**Glutamine amidotransferase-like class 1 domain-containing protein 1 (Gatd1), Rattus norvegicus**

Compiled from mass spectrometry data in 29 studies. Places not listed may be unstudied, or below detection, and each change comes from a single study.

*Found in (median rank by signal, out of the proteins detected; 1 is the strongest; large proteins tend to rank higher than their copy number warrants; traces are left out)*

- INS-1E cells | no. 1900 of 10000 (1 study)
- kidney | no. 1800 of 7300 (3 studies, 1500 to 1900)
- hippocampus | no. 2100 of 8000 (3 studies, 1400 to 3500)
- cortical neurons | no. 1600 of 4700 (1 study)
- lung | no. 2300 of 7600 (2 studies, 2100 to 2500)
- medial prefrontal cortex | no. 1900 of 4500 (1 study)
- NR8383 cells | no. 2400 of 6000 (1 study)
- frontal cortex | no. 2400 of 5800 (2 studies, 2200 to 2600)
- cardiomyocytes | no. 2000 of 4000 (1 study)
- liver | no. 2600 of 5600 (2 studies, 2200 to 3100)
- brain | no. 2300 of 3900 (3 studies, 1600 to 2400)
- testis | no. 2700 of 5600 (1 study)
- neocortex | no. 2100 of 3300 (1 study)
- PC12 cells | no. 2300 of 3900 (1 study)
- cerebral cortex | no. 2400 of 3900 (1 study)
- medial amygdala | no. 2600 of 4500 (1 study)
- INS-1 cells | no. 2700 of 4600 (1 study)
- kidney tubules | no. 3100 of 5900 (1 study)
- bone marrow mesenchymal stromal cells | no. 3500 of 7300 (1 study)
- cultured neuronal cells | no. 3200 of 6300 (1 study)
- astrocytes | no. 2500 of 3700 (1 study)
- glomerulus | no. 3300 of 6200 (1 study)
- submandibular gland | no. 3100 of 4700 (1 study)

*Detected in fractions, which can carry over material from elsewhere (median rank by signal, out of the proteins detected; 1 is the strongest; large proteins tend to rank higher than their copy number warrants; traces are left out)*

- INS-1E cells, cytoplasm | no. 1400 of 6800 (1 study)

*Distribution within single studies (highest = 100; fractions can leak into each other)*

- kidney 100, lung 56, testis 40, skeletal muscle 16
- fractions of INS-1E cells: cytoplasm 100, whole 57, nucleus 5, membranes 5

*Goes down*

- angiotumoroids of primary rat breast tumor cells co-cultured with adipose-derived microvascular fragments in low-attachment culture vs spheroids of rat adipose-derived microvascular fragments grown in low-attachment culture | angiotumoroid (tumor cells plus microvascular fragments) vs microvascular fragment spheroid | 1.8-fold (n=4)

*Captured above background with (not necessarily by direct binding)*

- anti-AKAP2 immunoprecipitations from primary rat cardiac fibroblasts | AKAP2 immunoprecipitation vs control IgG | quantified only in AKAP2 IP (n=3)

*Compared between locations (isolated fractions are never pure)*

- Rattus norvegicus INS-1E cells | membrane fraction vs total lysate | 14-fold lower (n=3)
- Rattus norvegicus INS-1E cells | nucleus vs total lysate | 12-fold lower (n=3)
- Rattus norvegicus | lung vs kidney | 1.9-fold lower (n=4)
- Rattus norvegicus | leg muscle vs kidney | 5.7-fold lower (n=4)
- Rattus norvegicus | testis vs kidney | 2.4-fold lower (n=4)